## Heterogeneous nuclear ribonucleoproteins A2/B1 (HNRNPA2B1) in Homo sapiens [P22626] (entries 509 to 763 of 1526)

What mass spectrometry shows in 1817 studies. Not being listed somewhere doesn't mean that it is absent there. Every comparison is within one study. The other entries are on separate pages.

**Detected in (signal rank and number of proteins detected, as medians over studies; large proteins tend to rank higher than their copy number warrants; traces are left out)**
glioblastoma tumor [no. 55 of 3100 (1 study)]
urothelial tumor cells [no. 60 of 3700 (1 study)]
CFPAC-1 cells [no. 46 of 2200 (2 studies, 44 to 48)]
bronchial epithelial cells [no. 60 of 3700 (3 studies, 34 to 63)]
A549-hACE2 cells [no. 81 of 6700 (1 study)]
epidermal keratinocytes [no. 54 of 2900 (3 studies, 40 to 100)]
HFF-1 cells (Homo sapiens with Monkeypox virus) [no. 55 of 3000 (1 study)]
chorionic villus [no. 26 of 680 (1 study)]
Caki-1 cells [no. 47 of 2200 (3 studies, 25 to 64)]
vertebra bone marrow [no. 74 of 5400 (1 study)]
vertebra [no. 76 of 5700 (1 study)]
HGEK-16 gingival keratinocytes [no. 56 of 3100 (1 study)]
A549-hACE2 cells (Homo sapiens with Severe acute respiratory syndrome coronavirus 2) [no. 83 of 6700 (1 study)]
tumor [no. 80 of 6200 (1 study)]
differentiated SH-SY5Y cells [no. 37 of 1300 (1 study)]
lung microvascular endothelial cells [no. 69 of 4600 (1 study)]
AGS cells [no. 74 of 5300 (3 studies, 34 to 77)]
HGEK-16 gingival keratinocytes (Homo sapiens with Aggregatibacter actinomycetemcomitans) [no. 59 of 3300 (1 study)]
iPS cells [no. 60 of 3400 (5 studies, 20 to 69)]
inner foreskin [no. 25 of 580 (1 study)]
MDA-MB-415 cells [no. 66 of 4000 (1 study)]
hepatic stellate cells [no. 85 of 6400 (1 study)]
pancreatic tumor epithelium [no. 60 of 3200 (1 study)]
intrahepatic cholangiocarcinoma cell lines [no. 55 of 2700 (1 study)]
iPSC-derived macrophages [no. 72 of 4500 (4 studies, 41 to 190)]
DU145 cells [no. 84 of 6200 (2 studies, 50 to 120)]
SCC61 cells [no. 62 of 3300 (1 study)]
SEM cells [no. 98 of 8100 (1 study)]
mammary epithelial and breast cancer cell lines [no. 72 of 4300 (1 study)]
HFE cells [no. 45 of 1700 (1 study)]
ARPE-19 cells [no. 90 of 6600 (2 studies, 81 to 98)]
placental villi [no. 63 of 3200 (1 study)]
cholangiocytes [no. 96 of 7500 (1 study)]
RC-K8 cells [no. 99 of 7800 (1 study)]
Hs 766T cells [no. 55 of 2400 (2 studies, 48 to 62)]
HLE-B3 cells [no. 77 of 4600 (1 study)]
melanoma [no. 97 of 7300 (3 studies, 46 to 190)]
OKF6/TERT1 cells [no. 73 of 4100 (1 study)]
SU-DIPGXIII cells [no. 58 of 2600 (1 study)]
A549 cells (Homo sapiens with Influenza B virus) [no. 83 of 5300 (1 study)]
HGEK-16 gingival keratinocytes (Homo sapiens with Aggregatibacter aphrophilus with Aggregatibacter actinomycetemcomitans) [no. 66 of 3300 (1 study)]
pelvis bone marrow [no. 86 of 5500 (1 study)]
air-liquid interface bronchial epithelial cultures (Homo sapiens with Rhinovirus C) [no. 51 of 1900 (1 study)]
RPE1 cells [no. 64 of 3000 (6 studies, 30 to 100)]
endometrial organoids [no. 38 of 1100 (1 study)]
monocyte-derived dendritic cells [no. 54 of 2100 (1 study)]
HFF-1 cells (Homo sapiens with Human betaherpesvirus 5) [no. 84 of 5100 (1 study)]
endothelial cells [no. 61 of 2700 (2 studies, 26 to 96)]
cervical squamous cell carcinoma cells [no. 95 of 6300 (1 study)]
QH cells [no. 71 of 3500 (1 study)]
fibroblasts [no. 92 of 5700 (6 studies, 21 to 300)]
Caki-2 cells [no. 56 of 2100 (2 studies, 40 to 71)]
testicular peritubular cells [no. 62 of 2600 (2 studies, 42 to 81)]
dermal fibroblasts [no. 89 of 5300 (10 studies, middle half 65 to 140)]
epidermis of skin equivalent [no. 74 of 3700 (1 study)]
urothelial tumoroids [no. 76 of 3800 (1 study)]
MCF7-TR cells [no. 44 of 1300 (1 study)]
duodenum [no. 45 of 1300 (2 studies, 34 to 56)]
SNU-C5 cells (Homo sapiens with Escherichia coli) [no. 120 of 9100 (1 study)]
MDA-MB-436 cells [no. 50 of 1600 (1 study)]
pancreatic tumor [no. 88 of 5100 (4 studies, 30 to 140)]
cartilage chondrocytes [no. 69 of 3100 (1 study)]
circulating osteoprogenitor cells [no. 67 of 2900 (1 study)]
endometrium [no. 79 of 4000 (1 study)]
outer foreskin [no. 31 of 600 (1 study)]
ReN-derived astrocytes [no. 61 of 2300 (1 study)]
teratoma [no. 74 of 3400 (1 study)]
mature scar [no. 48 of 1400 (1 study)]
iPSC-derived retinal pigment epithelium [no. 110 of 7600 (1 study)]
retina [no. 82 of 4100 (2 studies, 74 to 91)]
placental villi (Homo sapiens with Zika virus) [no. 74 of 3200 (1 study)]
esophageal epithelium [no. 66 of 2500 (1 study)]
C-33 A cells [no. 49 of 1400 (1 study)]
stem cell-derived cardiomyocyte aggregates [no. 84 of 4000 (1 study)]
retinal pigment epithelium [no. 110 of 7100 (1 study)]
OE19 cells [no. 77 of 3200 (1 study)]
foreskin fibroblasts [no. 74 of 3000 (3 studies, 38 to 210)]
breast lobules [no. 41 of 900 (1 study)]
bile duct [no. 72 of 2800 (2 studies, 47 to 97)]
HMEC-1 cells [no. 80 of 3300 (1 study)]
olfactory neuroepithelial cells [no. 75 of 2900 (1 study)]
middle temporal gyrus [no. 79 of 3200 (1 study)]
distal colon [no. 55 of 1600 (1 study)]
HFFF2 cells (Homo sapiens with Human betaherpesvirus 5) [no. 120 of 6800 (1 study)]
proximal colon [no. 55 of 1600 (1 study)]
iPSC-derived microglia [no. 97 of 4800 (4 studies, 38 to 140)]
anterior lens capsule [no. 100 of 5500 (1 study)]
intestine [no. 68 of 2400 (2 studies, 19 to 120)]
tumor-associated macrophages [no. 96 of 4700 (2 studies, 16 to 180)]
menstrual blood-derived mesenchymal stem cells [no. 51 of 1300 (1 study)]
iPSC-derived neuronal cells [no. 120 of 7600 (1 study)]
terminal ileum [no. 56 of 1500 (1 study)]
1BR3-hTERT cells [no. 120 of 7400 (1 study)]
myoblasts (Homo sapiens with Zika virus) [no. 84 of 3300 (1 study)]
upper respiratory tract swabs (Homo sapiens with Severe acute respiratory syndrome coronavirus 2) [no. 51 of 1200 (1 study)]
gingival fibroblasts (Homo sapiens with Human alphaherpesvirus 1) [no. 110 of 5200 (1 study)]
HCCLM3 cells [no. 110 of 5800 (1 study)]
dental pulp stem cells [no. 98 of 4400 (1 study)]
epithelium overlying fibroblastic foci [no. 75 of 2500 (1 study)]
motor cortex [no. 83 of 3000 (1 study)]
temporal cortex [no. 100 of 4800 (2 studies, 78 to 130)]
nasal epithelium ALI culture [no. 99 of 4300 (1 study)]
myotubes [no. 76 of 2500 (3 studies, 46 to 300)]
cardiac fibroblasts [no. 86 of 3200 (2 studies, 81 to 90)]
sensorimotor cortex [no. 86 of 3200 (1 study)]
keratinocytes [no. 97 of 4100 (6 studies, 48 to 320)]
nasal epithelium ALI culture (Homo sapiens with Severe acute respiratory syndrome coronavirus 2) [no. 100 of 4300 (1 study)]
Huh1 cells [no. 120 of 5900 (2 studies, 59 to 180)]
A549 cells (Homo sapiens with Simian adenovirus Y25 with Severe acute respiratory syndrome coronavirus 2) [no. 120 of 6400 (1 study)]
pancreatic stellate cells [no. 80 of 2600 (2 studies, 50 to 110)]
SiHa cells [no. 59 of 1400 (1 study)]
MRC-5 cells [no. 93 of 3500 (3 studies, 42 to 190)]
SGBS preadipocytes [no. 80 of 2600 (1 study)]
colon goblet cells [no. 130 of 6800 (1 study)]
lung [no. 87 of 3100 (11 studies, middle half 51 to 160)]
NCI-H292 cells [no. 71 of 2000 (1 study)]
A673 cells [no. 120 of 5900 (2 studies, 33 to 210)]
lymphoblastoid cells [no. 96 of 3600 (2 studies, 44 to 150)]
3D intestinal model (Homo sapiens with Entamoeba histolytica) [no. 56 of 1200 (1 study)]
glomeruli [no. 45 of 790 (5 studies, 39 to 95)]
colon [no. 84 of 2700 (11 studies, middle half 47 to 100)]
HCT-15 cells [no. 120 of 5900 (2 studies, 94 to 150)]
high-grade glioma [no. 94 of 3500 (2 studies, 22 to 170)]
lung adenocarcinoma cells [no. 120 of 5600 (3 studies, 49 to 160)]
renal proximal tubular epithelial cells [no. 140 of 7500 (1 study)]
ileum [no. 96 of 3500 (1 study)]
LNCaP cells [no. 110 of 5000 (8 studies, middle half 25 to 200)]
pancreatic ductal adenocarcinoma cells [no. 62 of 1400 (1 study)]
renal proximal tubular epithelial cells (Homo sapiens with BK polyomavirus) [no. 140 of 7500 (1 study)]
striatum [no. 48 of 840 (1 study)]
skin fibroblasts [no. 100 of 3900 (10 studies, middle half 68 to 160)]
HCC827 cells [no. 110 of 4500 (2 studies, 110 to 120)]
medial ganglionic eminence [no. 46 of 760 (1 study)]
coronary artery endothelial cells [no. 100 of 3900 (4 studies, 75 to 120)]
fibroblasts (Homo sapiens with human cytomegalovirus) [no. 140 of 6600 (1 study)]
HPNE cells [no. 86 of 2600 (2 studies, 29 to 140)]
urothelial cells [no. 150 of 7500 (1 study)]
intracellular in epithelial cells (Pseudomonas aeruginosa with Homo sapiens) [no. 110 of 4200 (1 study)]
HCA2 fibroblasts [no. 76 of 2000 (1 study)]
SW1990 cells [no. 140 of 7000 (1 study)]
prostate [no. 87 of 2500 (5 studies, 25 to 420)]
kidney tubular epithelial cells [no. 170 of 9200 (1 study)]
urothelial cells (Homo sapiens with BK polyomavirus) [no. 150 of 7500 (1 study)]
neuroblastoma cells [no. 69 of 1600 (3 studies, 18 to 81)]
testis [no. 110 of 3900 (2 studies, 92 to 120)]
lymphoma cell lines [no. 170 of 9100 (1 study)]
trophoblast stem cells [no. 130 of 5200 (2 studies, 110 to 140)]
colon mucosa [no. 110 of 3700 (4 studies, 93 to 120)]
alveolar type 2 epithelial cells [no. 91 of 2600 (1 study)]
UPMM3 cells [no. 100 of 3200 (1 study)]
skin organoid epidermis [no. 150 of 7100 (1 study)]
3D intestinal model [no. 59 of 1100 (1 study)]
pancreas [no. 110 of 3600 (6 studies, 19 to 130)]
articular chondrocytes [no. 110 of 4000 (2 studies, 92 to 140)]
VL-17A cells [no. 140 of 6100 (1 study)]
WI-38 cells [no. 93 of 2500 (1 study)]
NCI-H1568 cells [no. 160 of 7200 (1 study)]
SNU-423 cells [no. 150 of 6600 (1 study)]
lateral ganglionic eminence [no. 52 of 770 (1 study)]
intestinal epithelial cell monolayers [no. 140 of 5500 (1 study)]
kidney cortex [no. 100 of 3100 (3 studies, 15 to 140)]
92-1 cells [no. 100 of 2900 (1 study)]
fibroblasts (Homo sapiens with Human betaherpesvirus 5) [no. 160 of 6900 (1 study)]
SNU-C5 cells [no. 170 of 8000 (1 study)]
jejunal mucosa [no. 150 of 6400 (1 study)]
monocyte-derived macrophages [no. 110 of 3400 (11 studies, middle half 92 to 160)]
cancer cell lines [no. 160 of 6900 (2 studies, 140 to 180)]
choroid plexus organoids [no. 150 of 6300 (1 study)]
HCC38 cells [no. 60 of 960 (1 study)]
LX-2 cells [no. 170 of 7300 (2 studies, 150 to 180)]
brown adipocytes [no. 110 of 3100 (1 study)]
ovary [no. 120 of 3600 (2 studies, 41 to 190)]
B cells [no. 100 of 2900 (3 studies, 12 to 160)]
dorsal subventricular zone [no. 55 of 770 (1 study)]
gastric tumor tissue immune cells [no. 80 of 1600 (1 study)]
MRC-5 cells (Homo sapiens with Simian adenovirus Y25 with Severe acute respiratory syndrome coronavirus 2) [no. 150 of 5900 (1 study)]
NCM460 cells [no. 73 of 1300 (1 study)]
UPMD2 cells [no. 110 of 3200 (1 study)]
HFFF-TERT fibroblasts (Homo sapiens with Human betaherpesvirus 5) [no. 170 of 7000 (2 studies, 120 to 220)]
bladder cancer cell lines [no. 140 of 4900 (1 study)]
aortic endothelial cells [no. 160 of 6100 (2 studies, 68 to 250)]
LS1034 cells [no. 180 of 7900 (1 study)]
bone marrow mesenchymal progenitor cells [no. 120 of 3500 (1 study)]
HCC1937 cells [no. 130 of 4100 (1 study)]
paraganglioma [no. 120 of 3500 (1 study)]
bone marrow mesenchymal stromal cells [no. 140 of 4800 (2 studies, 78 to 210)]
fibroblastic foci [no. 93 of 2000 (2 studies, 46 to 140)]
mesenchymal stem cells [no. 140 of 4800 (4 studies, 82 to 190)]
thyroid [no. 92 of 1900 (3 studies, 47 to 300)]
prostate tumor xenograft [no. 81 of 1500 (1 study)]
THP-1 macrophages (Homo sapiens with Vaccinia virus) [no. 180 of 7200 (1 study)]
fibroblasts (Homo sapiens with Murine respirovirus) [no. 180 of 7300 (1 study)]
blood neutrophils [no. 130 of 3500 (10 studies, middle half 110 to 180)]
triple-negative breast cancer cells [no. 100 of 2300 (1 study)]
mesangial cells [no. 180 of 6800 (1 study)]
synovial fibroblasts [no. 100 of 2200 (3 studies, 80 to 160)]
SaOS-2 cells [no. 180 of 7000 (1 study)]
differentiated neural progenitor cells [no. 170 of 5900 (1 study)]
blastocyst [no. 170 of 5800 (1 study)]
Panc 10.05 cells [no. 160 of 5500 (1 study)]
neutrophils [no. 120 of 2900 (5 studies, 81 to 1100)]
lymph node [no. 99 of 2000 (1 study)]
urinary bladder [no. 120 of 3100 (2 studies, 96 to 150)]
MCF7 and T47D cells [no. 190 of 7400 (1 study)]
macrophages [no. 130 of 3600 (2 studies, 130 to 140)]
meningioma [no. 73 of 1100 (3 studies, 62 to 80)]
cerebellar white matter [no. 67 of 890 (1 study)]
esophagus [no. 120 of 2800 (6 studies, 74 to 430)]
UPMM2 cells [no. 120 of 3000 (1 study)]
ovarian clear cell carcinoma cells [no. 180 of 6100 (1 study)]
HFFF-TERT fibroblasts (Homo sapiens with human cytomegalovirus) [no. 170 of 5800 (1 study)]
dermal interstitial fluid [no. 83 of 1300 (1 study)]
trigeminal ganglion [no. 110 of 2300 (1 study)]
HaCaT cells (Homo sapiens with Human alphaherpesvirus 1) [no. 180 of 5800 (1 study)]
tubulointerstitium [no. 84 of 1300 (1 study)]
placenta [no. 94 of 1600 (3 studies, 48 to 270)]
breast [no. 110 of 2300 (6 studies, 74 to 220)]
cerebellum [no. 150 of 3700 (5 studies, 42 to 850)]
H292 cells [no. 99 of 1700 (1 study)]
intestinal organoid monolayers (Homo sapiens with microbial community) [no. 190 of 6300 (1 study)]
skin-derived mast cells [no. 160 of 4100 (1 study)]
jejunal enterocytes [no. 190 of 6200 (1 study)]
bone marrow mesenchymal stem cells [no. 150 of 4000 (3 studies, 130 to 610)]
skull bone marrow [no. 160 of 4300 (1 study)]
cerebral cortex [no. 170 of 4600 (6 studies, 37 to 250)]
IMR-90 cells [no. 220 of 7500 (1 study)]
HFFF2 cells [no. 200 of 6700 (1 study)]
osteoblasts [no. 210 of 7100 (1 study)]
NCI-H929 cells [no. 230 of 8500 (1 study)]
glomerulus [no. 100 of 1600 (6 studies, 36 to 120)]
aortic valve [no. 160 of 3800 (1 study)]
myoblasts [no. 130 of 2700 (2 studies, 86 to 180)]
brain [no. 170 of 4300 (6 studies, 44 to 410)]
hepatic progenitor cells [no. 150 of 3400 (1 study)]
coronary artery smooth muscle cells [no. 160 of 3600 (2 studies, 150 to 170)]
pancreatic stroma [no. 120 of 2000 (1 study)]
epidermis [no. 120 of 2100 (4 studies, 38 to 200)]
H4 neuroglioma cells [no. 160 of 3500 (1 study)]
kidney tubulointerstitium [no. 220 of 6800 (1 study)]
subplate [no. 77 of 830 (1 study)]
chorionic villi [no. 91 of 1100 (2 studies, 72 to 110)]
HFFF-TERT fibroblasts (Homo sapiens with Vaccinia virus) [no. 220 of 6900 (2 studies, 150 to 300)]
HFFF-TERT fibroblasts [no. 220 of 6900 (2 studies, 150 to 290)]
alveoli [no. 100 of 1400 (1 study)]
organotypic epidermis [no. 220 of 6700 (1 study)]
adrenal gland [no. 220 of 6300 (3 studies, 24 to 300)]
decidua [no. 120 of 1900 (1 study)]
skin mast cells [no. 150 of 2900 (1 study)]
tonsil [no. 170 of 3600 (2 studies, 45 to 290)]
gingiva [no. 100 of 1400 (1 study)]
cortex-derived Silk-Ovarioids [no. 67 of 580 (1 study)]
OSU-CLL cells [no. 81 of 840 (1 study)]
entorhinal cortex [no. 190 of 4800 (1 study)]
thoracic aorta [no. 230 of 6800 (1 study)]
internal thoracic artery endothelial cells [no. 150 of 3000 (1 study)]